SLC25A42, Mitochondrial coenzyme A transporter SLC25A42, Homo sapiens

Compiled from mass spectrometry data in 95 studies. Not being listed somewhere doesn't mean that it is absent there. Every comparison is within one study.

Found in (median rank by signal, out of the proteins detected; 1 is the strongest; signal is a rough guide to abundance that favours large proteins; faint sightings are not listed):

- soleus muscle: #1400 of 5800 (1 study)
- AMO-1 cells: #1300 of 5300 (1 study)
- occipital artery: #1300 of 4200 (1 study)
- hepatocytes: #1400 of 3500 (7 studies, 700 to 2100)
- hepatocyte spheroids: #1400 of 3400 (2 studies, 960 to 1900)
- primary hepatocytes: #1700 of 4900 (3 studies, 310 to 1900)
- sperm: #1800 of 4500 (6 studies, 1100 to 3000)
- skeletal muscle: #1700 of 4200 (3 studies, 1700 to 3600)
- liver: #1900 of 4900 (14 studies, middle half 1600 to 2800)
- left ventricle myocardium: #1600 of 2700 (1 study)
- bone marrow plasma cells: #2200 of 4900 (2 studies, 1900 to 2400)
- kidney: #2100 of 4500 (3 studies, 1200 to 2100)
- temporal lobe: #2000 of 3800 (1 study)
- heart left ventricle: #2700 of 6800 (2 studies, 2300 to 3200)
- temporal artery: #2200 of 4200 (1 study)
- right ventricle myocardium: #1800 of 2600 (1 study)
- occipital cortex: #2100 of 3800 (1 study)
- kidney cortex: #2800 of 6200 (1 study)
- jejunal enterocytes: #2800 of 6200 (1 study)
- kidney tubulointerstitium: #2900 of 6800 (1 study)
- CD4+ T cells: #3300 of 7700 (1 study)
- left atrium: #2800 of 5300 (1 study)
- kidney tubules: #2700 of 5000 (1 study)
- liver spheroids: #3000 of 5900 (1 study)
- temporal cortex: #2800 of 4800 (2 studies, 2400 to 3200)
- myocardium: #3400 of 6000 (1 study)
- MM.1S cells: #3200 of 5400 (3 studies, 1300 to 4800)
- dentate gyrus: #3100 of 4900 (1 study)
- left ventricle: #3500 of 6100 (2 studies, 2700 to 4400)
- hippocampus: #3300 of 5300 (1 study)
- heart: #3000 of 4400 (1 study)
- interventricular septum: #3500 of 5400 (1 study)
- cultured adipocytes: #3600 of 6000 (1 study)
- CA1 region of hippocampus: #3400 of 5300 (1 study)
- right atrium: #3400 of 5200 (2 studies, 3400 to 3500)
- prefrontal cortex: #4400 of 8500 (1 study)
- adrenal gland: #3900 of 6300 (1 study)
- Jurkat cells: #4400 of 7500 (1 study)
- H460 cells: #4100 of 6500 (1 study)
- K562 cells: #4400 of 7300 (4 studies, 3800 to 5000)
- jejunal mucosa: #4300 of 6400 (1 study)
- HepG2 cells: #4900 of 8400 (2 studies, 4400 to 5400)
- Huh7 cells (Homo sapiens with MERS coronavirus): #4500 of 6900 (1 study)
- HMy2.C1R cells: #4800 of 7700 (1 study)
- TT cells: #5200 of 8100 (1 study)
- colorectal tumor: #6100 of 10000 (1 study)
- Huh7 cells: #5900 of 8900 (2 studies, 4700 to 7200)
- SK-MEL-28 cells: #7000 of 11000 (1 study)

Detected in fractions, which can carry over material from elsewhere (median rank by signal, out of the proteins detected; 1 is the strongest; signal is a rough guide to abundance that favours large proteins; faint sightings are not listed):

- AMO-1 cells, cell surface: #490 of 3400 (1 study)
- retinal pigment epithelium, mitochondria-enriched fraction: #770 of 4100 (1 study)

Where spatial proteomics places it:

- mitochondrion: NCI-H1975 cells, NCI-H727 cells, liver, SGBS adipocytes
- mitochondrial membrane: HCC827 cells, U251 cells

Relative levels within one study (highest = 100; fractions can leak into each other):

- COG-LL-394h cells 100, TALL-104 cells 98, BE-13 cells 86, PEER cells 85, down to HPB-ALL cells 28

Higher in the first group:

- gefitinib (48 h) vs untreated, both with control siRNA, in human A431 epidermoid carcinoma cells: 1.3× (n=3)
- cortical organoids (IDMA medium) vs undifferentiated iPSCs, in 10-week cortical organoids differentiated from human induced pluripotent stem cells vs human induced pluripotent stem cells (UCLiOO017-A-1 line): quantified only in IDMA organoid (n=3)
- cortical organoids (BrainPhys medium) vs undifferentiated iPSCs, in 10-week cortical organoids differentiated from human induced pluripotent stem cells vs human induced pluripotent stem cells (UCLiOO017-A-1 line): quantified only in BrainPhys organoid (n=3)
- polychromatophilic stage vs late basophilic stage, in FACS-sorted erythroid cells from in vitro differentiation of human CD34+ hematopoietic stem and progenitor cells: 1.5× (n=4)
- hypoxia (1% O2, 1 week) vs normoxia (21% O2), in human HEK293 wild-type cells: 1.6× (n=3)
- chronic heat stress 39 °C for 1 day vs 37 °C, wild type, in human HEK293T cells: 1.7× (n=3)
- chronic heat stress 39 °C for 4 days vs 37 °C, wild type, in human HEK293T cells: 3× (n=3)
- chronic heat stress 39 °C for 1 day vs 37 °C, Hsp90α knockout, in human HEK293T cells: 1.6× (n=3)
- chronic heat stress 39 °C for 4 days vs 37 °C, Hsp90α knockout, in human HEK293T cells: 2.3× (n=3)
- chronic heat stress 39 °C for 4 days vs 37 °C, Hsp90β knockout, in human HEK293T cells: 1.7× (n=3)
- replicative senescent vs proliferative, both ATP-supplemented, in NP-40-soluble fraction of human IMR90 lung fibroblasts: 1.9× (n=4)
- Inflachromene (5 days) vs untreated, in proliferative early-passage human IMR90 lung fibroblasts: quantified only in Inflachromene (n=3)
- serum starvation (0.01% FBS, 1 day) vs complete medium, in proliferative early-passage human IMR90 lung fibroblasts: 1.7× (n=3)
- induced hepatocytes vs iPSCs, both control, in induced hepatocytes differentiated from human iPSCs in culture vs human induced pluripotent stem cells: quantified only in iHep control (n=5)
- day 4 of differentiation vs day 0 iPSCs, in human Ff-I01 iPSCs differentiated into hepatocyte-like cells in 2D culture: 2.3× (n=2)
- day 7 of differentiation vs day 0 iPSCs, in human Ff-I01 iPSCs differentiated into hepatocyte-like cells in 2D culture: 2.2× (n=3)
- day 9 of differentiation vs day 0 iPSCs, in human Ff-I01 iPSCs differentiated into hepatocyte-like cells in 2D culture: 2.5× (n=3)
- day 11 of differentiation vs day 0 iPSCs, in human Ff-I01 iPSCs differentiated into hepatocyte-like cells in 2D culture: 2.9× (n=3); this study has 3 more such comparisons
- hepatocellular carcinoma vs intrahepatic cholangiocarcinoma on normal liver, in fresh-frozen tumour tissue from patients with liver or bile duct cancers: 37× (n=6)
- differentiation for 10 days vs undifferentiated, wild type, in human SH-SY5Y neuroblastoma cells: 3× (n=3)
- long-term endurance training vs untrained, in men, in vastus lateralis skeletal muscle of adult men: 1.4× (n=9)
- long-term endurance training vs untrained, in women, in vastus lateralis skeletal muscle of adult women: 1.4× (n=8)
- EZH2 inhibitor vs DMSO, in human SU-DHL-6 diffuse large B cell lymphoma cells: 1.9× (n=4)

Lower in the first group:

- EBV infection (2 days) vs uninfected, in primary B cells isolated from human peripheral blood and cultured: 1.9× (n=3)
- EBV infection (4 days) vs uninfected, in primary B cells isolated from human peripheral blood and cultured: 3.1× (n=3)
- EBV infection (7 days) vs uninfected, in primary B cells isolated from human peripheral blood and cultured: 3.3× (n=3)
- EBV infection (14 days) vs uninfected, in primary B cells isolated from human peripheral blood and cultured: 3× (n=3)
- Alzheimer's disease (Braak 4-6) vs non-demented controls (Braak 0-3), in frontal cortex tissue homogenates from human donors: 1.6× (n=30)
- hepatocellular carcinoma tumor vs adjacent non-tumor tissue, in liver tissue from patients with hepatocellular carcinoma: 3.5× (n=124)
- JNJ-64619178 plus indisulam (96 h) vs DMSO, in human PSN1 pancreatic cancer cells: 1.9× (n=8)

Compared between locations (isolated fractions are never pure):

- primary adipocytes vs stromal vascular fraction, in Homo sapiens: 1.8× higher (n=7)
- liver sinusoidal endothelial cells vs hepatocytes, in Homo sapiens: quantified only in Hepatocytes (n=3)